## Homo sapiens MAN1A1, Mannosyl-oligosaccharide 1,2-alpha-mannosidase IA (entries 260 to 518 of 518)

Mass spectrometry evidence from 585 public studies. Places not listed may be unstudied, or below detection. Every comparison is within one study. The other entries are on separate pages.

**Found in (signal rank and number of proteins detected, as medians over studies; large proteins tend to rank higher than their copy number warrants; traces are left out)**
• QBI-293 cells | #4600 of 7000 (1 study)
• TIG-3 cells | #4500 of 6700 (1 study)
• placenta barrier model | #4700 of 7200 (1 study)
• T-REx-293 cells | #5300 of 8900 (1 study)
• lung endothelial cells | #5100 of 8500 (1 study)
• Calu-3 cells (Homo sapiens with Severe acute respiratory syndrome coronavirus 2) | #4800 of 7400 (3 studies, 4000 to 4900)
• embryoid bodies | #5500 of 9500 (1 study)
• NALM-6 cells | #5100 of 8100 (1 study)
• MV4-11 cells | #5000 of 8100 (2 studies, 3800 to 6300)
• LNCaP AI cells | #4600 of 6700 (1 study)
• H460 cells | #4600 of 6500 (1 study)
• lymphoma cell lines | #5400 of 9100 (1 study)
• fibroblasts (Homo sapiens with Human betaherpesvirus 5) | #4700 of 6900 (1 study)
• HFFF-TERT fibroblasts (Homo sapiens with human cytomegalovirus) | #4900 of 7300 (1 study)
• glioblastoma | #5300 of 8300 (2 studies, 3700 to 6800)
• Flp-In 293 cells | #5100 of 7700 (1 study)
• NCI-H660 cells | #5700 of 9500 (1 study)
• LS1034 cells | #5200 of 7900 (1 study)
• TT cells | #5300 of 8100 (1 study)
• LS180 cells | #6200 of 11000 (1 study)
• ARPE-19 cells | #5400 of 8300 (1 study)
• gastric cancer cell lines | #5200 of 7500 (1 study)
• D283 Med cells | #5900 of 9600 (1 study)
• induced pluripotent stem cells | #5500 of 8000 (3 studies, 3500 to 5600)
• iPSC-derived cardiomyocytes | #6500 of 11000 (1 study)
• SK-MEL-28 cells | #6900 of 11000 (1 study)
• 1321N1 cells | #7100 of 11000 (1 study)
• Merkel cell carcinoma xenograft tumor (Homo sapiens with Mus musculus) | #7100 of 11000 (1 study)

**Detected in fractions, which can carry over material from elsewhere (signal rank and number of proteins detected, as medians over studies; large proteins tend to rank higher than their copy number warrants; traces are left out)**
• HEK293T cells, culture medium | #29 of 1600 (1 study)
• MIHA cells, extracellular vesicles | #41 of 1800 (1 study)
• HEK293 cells, culture medium | #110 of 1900 (2 studies, 35 to 190)
• Huh7 cells, culture medium | #100 of 1400 (1 study)
• urine, extracellular vesicles | #100 of 1400 (8 studies, middle half 85 to 220)
• amniotic fluid, extracellular vesicles | #170 of 3400 (3 studies, 78 to 190)
• TOM-1 cells, cell surface | #150 of 2300 (1 study)
• Expi293F cells, extracellular vesicles | #160 of 2900 (1 study)
• mesenchymal stromal cells, extracellular vesicles | #210 of 2200 (1 study)
• HepG2 cells, mitochondria | #190 of 1700 (1 study)
• dental pulp stem cells, culture medium | #230 of 2300 (1 study)
• cerebrospinal fluid, extracellular vesicles | #170 of 1300 (1 study)
• adipose-derived mesenchymal stromal cells, culture medium | #290 of 3700 (2 studies, 170 to 420)
• cerebrospinal fluid, bead-enriched fraction | #150 of 880 (1 study)
• MDA-MB-468 cells, culture medium | #260 of 2400 (1 study)
• adipocytes, culture medium | #210 of 1600 (1 study)
• blood plasma, depleted of abundant proteins | #180 of 1000 (11 studies, middle half 150 to 290)
• 1411H cells, culture medium | #190 of 990 (1 study)
• colorectal cancer organoids, culture medium | #360 of 3700 (1 study)
• HCT116 cells, culture medium | #310 of 2400 (2 studies, 98 to 520)
• mesenchymal stem cells, culture medium | #190 of 950 (1 study)
• stem cells from human exfoliated deciduous teeth, culture medium | #300 of 2100 (1 study)
• blood serum, depleted of abundant proteins | #190 of 870 (5 studies, 130 to 270)
• LS1034 cells, culture medium | #490 of 5700 (1 study)
• bone marrow mesenchymal stromal cells, culture medium | #290 of 1900 (1 study)
• pancreatic stellate cells, culture medium | #220 of 1100 (1 study)
• COLO 205 cells, culture medium | #320 of 2200 (1 study)
• adipose-derived stem cells, culture medium | #180 of 700 (1 study)
• Caco-2 cells, culture medium | #330 of 2200 (1 study)
• HS-5 cells, culture medium | #330 of 1900 (1 study)
• amniotic fluid, depleted of abundant proteins (Homo sapiens with Human cytomegalovirus) | #260 of 960 (1 study)
• AsPC-1 cells, culture medium | #310 of 1300 (1 study)
• myeloma plasma cells, cell surface | #410 of 2000 (1 study)
• MCF-7 cells, extracellular vesicles | #440 of 2300 (2 studies, 390 to 490)
• NBL-S cells, plasma membrane | #660 of 4800 (1 study)
• ASC52telo cells, extracellular vesicles | #590 of 3700 (1 study)
• plasma cells, cell surface | #600 of 3500 (1 study)
• breast fibroblasts, extracellular vesicles | #440 of 1900 (1 study)
• HBEC34-KT cells, culture medium | #720 of 5000 (1 study)
• platelets, secretome | #450 of 1900 (1 study)
• SK-N-BE(2)-C cells, plasma membrane | #730 of 4900 (1 study)
• keratinocytes, culture medium | #420 of 1600 (1 study)
• SUP-B15 cells, cell surface | #540 of 2300 (1 study)
• Caco-2 cells, membranes | #590 of 2600 (1 study)
• AMO-1 cells, cell surface | #590 of 2600 (3 studies, 440 to 620)
• SUIT-2 cells, culture medium | #500 of 1900 (1 study)
• MDA-MB-231 cells, culture medium | #610 of 2700 (1 study)
• virions (Zaire ebolavirus with Homo sapiens) | #680 of 3300 (1 study)
• BV-173 cells, cell surface | #610 of 2500 (1 study)
• SHEP21N cells, membranes | #700 of 3200 (1 study)
• SW480 cells, culture medium | #940 of 5100 (1 study)
• NLF cells, plasma membrane | #890 of 4300 (1 study)
• HCT116 cells, membranes | #770 of 3100 (2 studies, 590 to 950)
• K562 cells, mitochondria | #780 of 3100 (1 study)
• HCT116 cells, mitochondria | #730 of 2700 (1 study)
• K562 cells, lysosomes | #860 of 3700 (1 study)
• vascular smooth muscle cells, extracellular vesicles | #900 of 3900 (1 study)
• RPMI 8226 cells, cell surface | #710 of 2400 (1 study)
• nasal epithelial cells, mucus | #910 of 4000 (1 study)
• SK-N-AS cells, plasma membrane | #970 of 4400 (1 study)
• cancer-associated fibroblasts, culture medium | #1000 of 4100 (1 study)
• K562 cells, lysosomal insoluble fraction | #1000 of 3600 (1 study)
• bronchial epithelial cells, mucus | #1100 of 4000 (1 study)

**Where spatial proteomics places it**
• Golgi apparatus | U2OS cells, MRC-5 cells, fibroblasts, THP-1 cells
• golgi apparatus | Flp-In 293 cells, U2OS cells, liver, HEK293 cells, SGBS adipocytes, THP-1 cells

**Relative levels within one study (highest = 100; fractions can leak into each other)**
• autonomic ganglia cancer cell lines 100, liver cancer cell lines 83, haematopoietic and lymphoid cancer cell lines 59, central nervous system cancer cell lines 45, down to skin cancer cell lines 25
• BT-549 cells 100, MCF7 cells 46, HCC1187 cells 40, HCC1569 cells 38, down to SK-BR-3 cells 22
• HCC1419 cells 100, MCF7 cells 74, MDA-MB-157 cells 54, T47D cells 48, down to HCC38 cells 27
• BT-549 cells 100, MDA-MB-468 cells 44, HCC2157 cells 31, MDA-MB-231 cells 28, down to SUM185PE cells 19
• hepatocytes 100, Kupffer cells 16, liver sinusoidal endothelial cells 14, hepatic stellate cells 8
• TOM-1 cells cell surface 100, SUP-B15 cells cell surface 20, BV-173 cells cell surface 18, EBV B lymphoblastoid cells cell surface 4, down to KOPN-8 cells cell surface 1
• EOL-1 cells 100, UT-7 cells 50, SET-2 cells 33, HEL92.1.7 cells 27, down to OCI-AML5 cells 9
• COG-LL-355h cells 100, Kasumi-10 cells 94, SUP-B15 cells 81, MHH-CALL-4 cells 64, down to P30-OHKUBO cells 9
• Caco-2 cells membranes 100
• iPSC-derived endothelial cells 100, HUVEC 87, induced pluripotent stem cells 9
• SK-N-AS cells 100, HEK293T cells 75, Jurkat cells 18, CAL-33 cells 13
• PLC/PRF/5 cells 100, Huh7 cells 99, HepG2 cells 92, Hep3B cells 45, down to SNU-387 cells 7
• cancer-associated fibroblasts culture medium 100, colorectal cancer cell lines culture medium 68, lung cancer cell lines culture medium 46, pancreatic cancer cell lines culture medium 40
• Panc 10.05 cells 100, AsPC-1 cells 13, HPAC cells 5, PANC-1 cells 5, down to SW1990 cells 5
• PLC/PRF/5 cells 100, Huh7 cells 99, HepG2 cells 93, Hep3B cells 45, down to SNU-387 cells 7
• NCI-H1437 cells culture medium 100, NCI-H1975 cells culture medium 69, NCI-H23 cells culture medium 6
• fractions of blood plasma: depleted of abundant proteins 100, extracellular vesicles 62
• GIN31 cells membranes 100, GIN28 cells membranes 40, astrocytes membranes 36, GIN8 cells membranes 30
• fractions of HEK293T cells: REEP5-positive ER membrane vesicles 100, microsomes 31, whole 8
• fractions of HEK293T cells: SEC61b-positive ER membrane vesicles 100, microsomes 71, whole 33
• fractions of MDA-MB-231 cells: large extracellular vesicles 100, small extracellular vesicles 91, motile vesicles 50, blebbisomes 7

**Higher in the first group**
• osteogenic induction for 14 days vs growth medium (day 0), mock control cells [human ASC/TERT1 adipose-derived mesenchymal stem cells carrying an empty vector]: 1.5x (n=3)
• HIV-1 and SARS-CoV-2 co-infection vs mock [primary human brain astrocytes cultured from healthy cortical tissue]: 1.9x (n=3)
• acute-phase COVID-19 vs recovery phase [blood plasma proteins enriched on silica beads from COVID-19 patients]: 2.6x (n=16)
• MIS-C acute stage vs febrile viral infection [blood plasma of children]: 1.7x (n=16)
• wild-type toxigenic S. Typhi infection at diagnosis vs baseline before infection [immunodepleted blood plasma of adult volunteers in a typhoid challenge study]: 1.7x (n=10)
• gastric carcinoma after surgery vs healthy controls [low molecular weight protein fraction of human serum]: 3.5x (n=13)
• first postoperative day vs before surgery [serum of patients undergoing elective major surgery]: 2.3x (n=20)
• ARDS vs healthy controls [serum from human adults]: 1.8x (n=5)
• ventilator-associated pneumonia vs healthy controls [serum from human adults]: 1.8x (n=4)
• interferon gamma vs untreated [cultured human brain endothelial cells]: 2.1x (n=3)
• 1000 U interferon-beta vs vehicle at time point 7 [primary human CD4 T cells]: 1.6x (n=4)
• differentiated cells vs stem cells [differentiated epithelial cells of human colon organoids grown in vitro vs stem cells of human colon organoids grown in vitro]: 2.4x (n=3)
• goblet cells vs stem cells [goblet cells of human colon organoids grown in vitro vs stem cells of human colon organoids grown in vitro]: 2.2x (n=3)
• wild-type anastellin (30 µM, 24 h) vs untreated [conditioned basal media from primary human coronary artery smooth muscle cells]: 2.2x (n=3)
• L37AY40A mutant anastellin (30 µM, 24 h) vs untreated [conditioned basal media from primary human coronary artery smooth muscle cells]: 2.5x (n=3)
• LIN28B siRNA vs non-targeting control siRNA [human Daoy medulloblastoma cells]: 1.6x (n=3)
• WEHI-092 (10 µM, 6 h) vs DMSO [human DLD-1 colorectal cancer cells]: 19x (n=5)
• WEHI-092 (6 h) vs DMSO [human DLD-1 colorectal adenocarcinoma cells]: 19x (n=5)
• YRDC knockdown vs control knockdown, both in high threonine medium [human GSC456 glioblastoma stem cells]: 1.4x (n=4)
• gefitinib-resistant HCC827/GR vs parental HCC827 [human HCC827 lung adenocarcinoma cells]: 1.5x (n=3)
• indisulam (24 h) vs DMSO [human HCT116 cells]: 1.8x (n=6)
• CSC-enriched spheroids in serum-free 3D culture vs adherent parental cells in serum-containing medium [human HCT116 colorectal cancer cells]: 2.1x (n=3)
• MARCHF6 knockout vs non-targeting control [human HEK293T cells]: 1.4x (n=3)
• RSL3 vs vehicle (DMSO) [human HT-1080 fibrosarcoma cells]: 1.7x (n=3)
• interferon gamma vs untreated [cultured human umbilical vein endothelial cells]: 2.5x (n=3)
• replicative senescent vs proliferative, both ATP-supplemented [NP-40-insoluble fraction of human IMR90 lung fibroblasts]: 1.6x (n=4)
• induced hepatocytes vs iPSCs, both control [induced hepatocytes differentiated from human iPSCs in culture vs human induced pluripotent stem cells]: quantified only in iHep control (n=5)
• iPSC-derived endothelial cells (day 21) vs undifferentiated iPSCs [human iPSC-derived endothelial cells vs human induced pluripotent stem cells]: 8.8x (n=3)
• day 4 of differentiation vs day 0 iPSCs [human Ff-I01 iPSCs differentiated into hepatocyte-like cells in 2D culture]: 1.9x (n=2)
• day 7 of differentiation vs day 0 iPSCs [human Ff-I01 iPSCs differentiated into hepatocyte-like cells in 2D culture]: 2.3x (n=3)
• day 9 of differentiation vs day 0 iPSCs [human Ff-I01 iPSCs differentiated into hepatocyte-like cells in 2D culture]: 2.1x (n=3)
• day 11 of differentiation vs day 0 iPSCs [human Ff-I01 iPSCs differentiated into hepatocyte-like cells in 2D culture]: 2.8x (n=3); this study has 3 more such comparisons
• CDS2 knockout vs control sgRNA [human K562 leukemia cells]: 2x (n=4)
• ATP6V1E1 knockdown vs non-targeting control [lysosomes isolated by Lyso-IP from human K562 CRISPRi cells (total lysosomal extract)]: 2.7x (n=3)
• hepatocellular carcinoma vs intrahepatic cholangiocarcinoma on normal liver [fresh-frozen tumour tissue from patients with liver or bile duct cancers]: 3.1x (n=6)
• compound T (48 h) vs DMSO [human LNCaP cells]: 3x (n=3)
• CL1-5 cell line vs CL1-0 cell line [membrane proteins from human lung adenocarcinoma cell lines]: quantified only in CL1-5 (n=3)
• interferon gamma vs untreated [cultured human lung endothelial cells]: 2.6x (n=3)
• TGF-β1 (10 days) vs untreated [human MCF10A cells]: 1.5x (n=2)
• interleukin-4 (M2a polarisation) vs M-CSF-only control [surface proteins of human monocyte-derived macrophages differentiated in culture from CD14+ blood monocytes]: 3.1x (n=2)
• TGFb1 (20 ng/ml, 5 h) vs untreated, both with control siRNA [conditioned medium of immortalized Duchenne muscular dystrophy human myotubes]: 3.3x (n=3)
• signet ring carcinoma cells vs non-cancerous epithelial cells [laser-microdissected cells from formalin-fixed prostate tissue of a patient with signet ring cell carcinoma]: 3.7x (n=3)
• palbociclib alone (enlarged) vs palbociclib plus Torin1 for 6 days [human RPE1 cells arrested in G1 with palbociclib]: 1.3x (n=3)
• heterozygous USP7 knockout vs wild type, undifferentiated [human SH-SY5Y neuroblastoma cells]: 2.4x (n=3)
• DOT1L inhibitor plus EZH2 inhibitor vs DMSO [human SU-DHL-6 diffuse large B cell lymphoma cells]: 2.5x (n=4)
• 2% DMSO vs N2B27 medium without DMSO [human naive pluripotent stem cells differentiated in 2D culture toward trophectoderm]: 1.6x
• temozolomide for 21 days vs untreated [human U251 glioblastoma cells under continuous temozolomide treatment]: 1.7x (n=5)
• reconditioning with whole blood vs decellularized [tissue-engineered human veins]: 3x (n=15)

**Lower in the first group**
• gefitinib (48 h) vs untreated, both with control siRNA [human A431 epidermoid carcinoma cells]: 1.9x (n=3)
• adrenocortical tumour vs normal adrenal tissue [adrenal gland tissue from children]: 1.5x (n=32)
• about 31-33 weeks vs about 20 weeks of gestation [albumin-depleted amniotic fluid from pregnant women]: 1.6x (n=7)
• about 31-33 weeks vs about 26 weeks of gestation [albumin-depleted amniotic fluid from pregnant women]: 1.3x (n=7)
• term vs second trimester gestation [extracellular vesicles isolated from human amniotic fluid]: 6.5x (n=6)
• 3 months after liposomal amphotericin B treatment vs active disease before treatment [plasma-derived extracellular vesicles from patients with visceral leishmaniasis]: 2.1x (n=3, technical repeats)
• 4 months after COVID-19 vs acute phase [serum from human adults depleted of abundant proteins]: 1.6x (n=16)
• 20 µM E2 vs untreated [human BT474 breast cancer cells]: 2.6x (n=4)
• SARS-CoV-2 infection (24 h) vs mock [human Calu-3 cells]: 1.7x (n=3)
• leader vs follower subpopulation [conditioned medium of human H1299 leader subpopulation cells vs conditioned medium of human H1299 follower subpopulation cells]: 5.1x (n=4)
• neoplastic parenchyma vs histologically healthy acinar parenchyma [microdissected parenchymal regions of pancreas from pancreatic ductal adenocarcinoma patients]: 8.5x (n=9)
• HSV-1 infection 36 h vs 0 h [human gingival fibroblasts cultured in vitro]: 1.8x (n=3)
• HSV-1 infection 48 h vs 0 h [human gingival fibroblasts cultured in vitro]: 2.1x (n=3)
• HSV-1 infection 72 h vs 0 h [human gingival fibroblasts cultured in vitro]: 1.8x (n=3)
• TGFB1 (10 ng/mL, 48 h) vs untreated [human HCCLM3 hepatocellular carcinoma cells]: 2.5x (n=3)
• BRG1 knockout after 8 months vs early time point [human HCT116 colorectal cancer cells]: 1.3x (n=2)
• auranofin vs untreated control [human HCT116 colorectal carcinoma cells]: 2.2x (n=3)
• 20 µM berberine vs DMSO control [human HCT116 colon cancer cells]: 2.3x (n=3, technical repeats)
• 40 µM berberine vs DMSO control [human HCT116 colon cancer cells]: 2.2x (n=3, technical repeats)
• auxin-induced UPF1 depletion (15 h) vs DMSO [human HCT116 cells with auxin-inducible degron-tagged UPF1]: 1.5x (n=5)
• auxin-induced UPF1 depletion (18 h) vs DMSO [human HCT116 cells with auxin-inducible degron-tagged UPF1]: 1.5x (n=5)
• auxin-induced UPF1 depletion (24 h) vs DMSO [human HCT116 cells with auxin-inducible degron-tagged UPF1]: 2.1x (n=4)
• BI03058451 (1 µM, 24 h) vs DMSO [human HEK293 cells]: 1.5x (n=3)
• cycloheximide (100 µg/ml, 24 h) vs DMSO [human HEK293 cells]: 1.5x (n=3)
• CC-885 (1 µM, 24 h) vs DMSO [human HEK293 cells]: 1.4x (n=3)
• 5 µM tebufenpyrad (24 h) vs DMSO solvent control [culture medium of differentiated human HepaRG cells]: 2.1x (n=3)
• 10 µM tebufenpyrad (24 h) vs DMSO solvent control [culture medium of differentiated human HepaRG cells]: 5.2x (n=3)
• 10 µM tebufenpyrad vs DMSO solvent control, 24 h [culture medium of differentiated human HepaRG cells]: 5.5x (n=3)
• MERS-CoV infection (24 h) vs mock [human Huh7 hepatoma cells]: 1.4x (n=3)
• 5 uM alpha-amanitin (24 h) vs DMSO control [secretome (conditioned medium) of human Huh-7 cells]: 2.1x (n=2)
• Zika virus infection vs mock, in empty-vector control cells [human Huh7.5 hepatoma cells transduced with lentivirus]: 5.1x (n=4)
• day 4 vs day 0 of neuronal differentiation [H9 human embryonic stem cells differentiating into induced neurons by NGN2 induction]: 2x (n=2)
• day 6 vs day 0 of neuronal differentiation [H9 human embryonic stem cells differentiating into induced neurons by NGN2 induction]: 2.4x (n=2)
• day 8 vs day 0 of neuronal differentiation [H9 human embryonic stem cells differentiating into induced neurons by NGN2 induction]: 2.6x (n=2)
• day 10 vs day 0 of neuronal differentiation [H9 human embryonic stem cells differentiating into induced neurons by NGN2 induction]: 2.9x (n=2)
• day 12 vs day 0 of neuronal differentiation [H9 human embryonic stem cells differentiating into induced neurons by NGN2 induction]: 3.4x (n=2)
• day 7 of neuronal induction vs undifferentiated iPSCs [human iPSC-derived cells carrying doxycycline-inducible NGN2, cultured feeder-free]: 2.2x (n=3)
• passage 0 vs day 17 of differentiation [human induced pluripotent stem cells differentiated into keratinocytes in culture]: 3.6x (n=5)
• IFNγ plus LPS vs IL-4 (48 h) [macrophages differentiated from human induced pluripotent stem cells]: 3.1x (n=3)
• chronic BRAF-inhibitor resistant vs parental, both DMSO-treated [human K029A melanoma cells]: 1.5x (n=3)
• differentiation day 1 (24 h) vs proliferating myoblasts (day -1) [immortalized human KM155C25 skeletal muscle satellite cells]: 2.2x (n=3)
• differentiation day 2 (48 h) vs proliferating myoblasts (day -1) [immortalized human KM155C25 skeletal muscle satellite cells]: 3x (n=3)
• differentiation day 3 (72 h) vs proliferating myoblasts (day -1) [immortalized human KM155C25 skeletal muscle satellite cells]: 3.3x (n=3)
• differentiation day 4 (96 h) vs proliferating myoblasts (day -1) [immortalized human KM155C25 skeletal muscle satellite cells]: 3.3x (n=3)
• STARD7 shRNA knockdown vs control shRNA [human MCF7 breast cancer cells]: 1.6x (n=3)
• tamoxifen-resistant (TAMR) vs parental, both serum-starved and unstimulated [human MCF7 breast cancer cells]: 4.9x (n=3)
• tamoxifen-resistant (TAMR) cells with 4-hydroxytamoxifen vs parental cells in normal medium [human MCF7 breast cancer cells]: 3.2x (n=3)
• SHP099 vs DMSO [conditioned medium of human pancreatic stellate cells]: 2.4x (n=3)
• PC3 prostate cancer cells vs benign RWPE-1 cells, both in MEM [human PC3 prostate cancer cells vs human RWPE-1 benign prostate epithelial cells]: 1.6x (n=3)
• ZNF217 knockout vs wild type [human RC-K8 lymphoma cell clones]: 1.5x (n=4)
• CTCF degradation by IAA (24 h) vs untreated [human SEM B-cell acute lymphoblastic leukemia cells carrying an auxin-inducible degron on CTCF]: 1.4x (n=3)
• CTCF degradation by IAA (48 h) vs untreated [human SEM B-cell acute lymphoblastic leukemia cells carrying an auxin-inducible degron on CTCF]: 1.4x (n=3)
• rosiglitazone vs DMSO (4 days) [in vitro differentiated human SGBS adipocytes]: 1.7x (n=4)
• 10 µM TBBPA vs DMSO (4 days) [in vitro differentiated human SGBS adipocytes]: 1.7x (n=4)
• 10 µM TBBPS vs DMSO (4 days) [in vitro differentiated human SGBS adipocytes]: 1.8x (n=4)
• 10 µM TCBPS vs DMSO (4 days) [in vitro differentiated human SGBS adipocytes]: 1.5x (n=4); this study has 3 more such comparisons
• differentiated vs undifferentiated, wild type [human SH-SY5Y neuroblastoma cells]: quantified only in Undiff WT (n=3)
• retinoic acid in 10% FBS for 6 days vs undifferentiated [human SH-SY5Y neuroblastoma cells]: 2.1x (n=3)
• retinoic acid then retinoic acid plus TPA in 10% FBS for 6 days vs undifferentiated [human SH-SY5Y neuroblastoma cells]: 2x (n=3)
• retinoic acid in 3% FBS for 6 days vs undifferentiated [human SH-SY5Y neuroblastoma cells]: 1.7x (n=3)
• differentiation for 10 days vs undifferentiated, wild type [human SH-SY5Y neuroblastoma cells]: 2x (n=3)
• MVA infection (4 h) vs mock-infected (4 h) [PMA-differentiated human THP-1 macrophages]: 1.3x (n=2)
• MVA infection (12 h) vs mock-infected (12 h) [PMA-differentiated human THP-1 macrophages]: 1.3x (n=2)
• MVA infection with cytosine arabinoside (12 h) vs mock-infected (12 h) [PMA-differentiated human THP-1 macrophages]: 1.3x (n=2)
• 32 °C vs 37 °C in non-silencing control cells [human U-2 OS osteosarcoma cells]: 2x (n=4)
• CKD stage 3 vs healthy controls [urine of adult people]: 8.2x (n=6)
• CKD stage 5 vs healthy controls [urine of adult people]: 11x (n=6)
• CKD stage 5 vs CKD stage 1 [urine of adult people]: 4.6x (n=9)
• recipients 4 weeks after transplantation vs donors before transplantation [urine of people in living kidney transplantation]: 4.1x (n=23)
• recipients 1 year after transplantation vs donors before transplantation [urine of people in living kidney transplantation]: 4x (n=4)

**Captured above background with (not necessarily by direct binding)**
• x-alk-IAA probe with UV vs without UV [neutravidin pull-downs of clicked probe-labeled proteins from human epithelial cancer cells]: quantified only in x-alk-IAA UV (n=4)
• E273T envelope pull-down vs control pull-down [anti-FLAG pull-downs from human HaCaT keratinocytes expressing FLAG-tagged dengue virus envelope protein]: quantified only in HaCaT E273T (n=3)
• TMEM192-3xHA vs TMEM192-2xFLAG IP, in parental cells [lysosome immunoprecipitations from human 293T cells expressing tagged TMEM192]: 12x (n=4)
• TMEM192-3xHA vs TMEM192-2xFLAG IP, in TECPR2 mutant cells [lysosome immunoprecipitations from human 293T cells expressing tagged TMEM192]: 6.2x (n=4)
• biotinylated glycoproteins vs non-biotinylated background, TECPR2 mutant cells [culture medium of human 293T cells]: 9.2x (n=4)
• EMC1-myc (Bpa variants) pull-down vs empty vector control [anti-myc pull-downs from human HEK293T cells]: 3.2x (n=4)
• His-VHHp62 pull-down vs beads without VHHp62 [anti-His magnetic bead pull-downs from lysates of human Huh7 cells]: 5.2x (n=3)
• wild-type envelope pull-down vs control pull-down [anti-FLAG pull-downs from human Huh7 cells expressing FLAG-tagged dengue virus envelope protein]: 8.8x (n=3)
• E273T envelope pull-down vs control pull-down [anti-FLAG pull-downs from human Huh7 cells expressing FLAG-tagged dengue virus envelope protein]: 9.3x (n=3)
• Cav-1 pull-down vs IgG isotype control pull-down [anti-Cav-1 pull-downs from human XG-21 myeloma cells vs anti-IgG isotype control pull-downs from human XG-21 myeloma cells]: quantified only in Cav-1 IP (n=5)

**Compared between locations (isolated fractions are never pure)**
• late vs early endosomes, infected without amphotericin B [Homo sapiens A549 cells]: 3.7x lower (n=3)
• primary adipocytes vs stromal vascular fraction [Homo sapiens]: 2.5x lower (n=7)
• amniotic mesenchymal stem cell medium vs amniotic epithelial cell medium [Homo sapiens culture medium]: quantified only in hAMSC medium (n=3)
• CAF secretome vs colorectal cancer cell secretome [Homo sapiens culture medium]: 1.8x higher (n=9)
• membrane/organelle fraction vs cytosol, resting cells [Homo sapiens CD4+ T cells]: 4.2x higher (n=3)
• extracellular vesicles vs input CSF [Homo sapiens cerebrospinal fluid]: 2.2x higher (n=2, technical repeats)
• microsomes vs cell lysate [human HEK293T cells expressing cleavable epitope-tagged REEP5]: 3.3x higher (n=3)
• microsomes vs cell lysate [human HEK293T cells expressing cleavable epitope-tagged SEC61b]: 2x higher (n=3)
• hepatic stellate cells vs hepatocytes [Homo sapiens]: 13x lower (n=3)
• HUVECs vs iPSCs [Homo sapiens]: 9.9x higher (n=3)
• liver sinusoidal endothelial cells vs hepatocytes [Homo sapiens]: 6.9x lower (n=3)
• MoVes vs small EVs [extracellular vesicles from human MDA-MB-231 breast cancer cells]: 1.5x lower (n=3)
• islets vs exocrine tissue, non-pregnant [Homo sapiens]: 2.4x higher (n=6)
• whole adipose tissue vs stromal vascular fraction [Homo sapiens]: 1.6x lower (n=7)

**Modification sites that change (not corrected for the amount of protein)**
• S11 phosphorylation (P33908): 10% serum (10 min) vs untreated [human DLD-1 cells]: 11x lower (n=4)
• S12 phosphorylation (P33908): 10% serum (10 min) vs untreated [human BT-474 cells]: 6.6x higher (n=4)
• S31 phosphorylation (P33908): ZNF217 knockout vs wild type [human RC-K8 lymphoma cell clones]: 3x lower (n=4)